Title: Gallus gallus SUB1 (Activated RNA polymerase II transcriptional coactivator p15)

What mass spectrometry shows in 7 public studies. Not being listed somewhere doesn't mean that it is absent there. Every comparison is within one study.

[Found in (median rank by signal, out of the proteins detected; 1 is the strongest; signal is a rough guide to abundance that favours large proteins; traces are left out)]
* midbrain: rank 280 of 5800 (1 study)
* liver: rank 650 of 5300 (1 study)
* bursa of Fabricius (Gallus gallus with Reticuloendotheliosis virus): rank 1400 of 5600 (1 study)
* DF-1 cells (Gallus gallus with Infectious bursal disease virus): rank 1300 of 2900 (1 study)
* DT40 cells: rank 2300 of 6100 (1 study)
* DF-1 cells: rank 1600 of 2800 (1 study)
* brain: rank 3100 of 6300 (1 study)

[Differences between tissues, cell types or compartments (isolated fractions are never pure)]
* Gallus gallus embryo cells; migrasomes (trypsin) vs cell body: 2.2× higher (n=2)